## LOC105260573 Heat shock protein family A (Hsp70) member 1B, Felis catus

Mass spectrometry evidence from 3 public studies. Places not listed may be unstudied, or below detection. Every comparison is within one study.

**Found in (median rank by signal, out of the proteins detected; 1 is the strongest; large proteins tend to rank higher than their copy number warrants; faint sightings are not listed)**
- renal cortex [no. 110 of 2600 (1 study)]
- renal medulla [no. 110 of 2400 (1 study)]
- brain [no. 220 of 1300 (1 study)]
- heart [no. 160 of 530 (1 study)]